== Protein daughter of sevenless (dos) in Drosophila melanogaster ==

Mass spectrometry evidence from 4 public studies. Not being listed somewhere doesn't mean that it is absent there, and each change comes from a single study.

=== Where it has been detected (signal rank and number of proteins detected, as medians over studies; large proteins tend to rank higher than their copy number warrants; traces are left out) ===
S2R+ cells	#1300 of 4200 (1 study)
prepupa	#3400 of 6900 (1 study)
testis	#3600 of 5700 (1 study)

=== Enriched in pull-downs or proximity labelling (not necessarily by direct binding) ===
formaldehyde crosslinked vs non-crosslinked [oligo-dT polyA+ RNA pull-downs from Drosophila S2 cells]: quantified only in FA (n=3)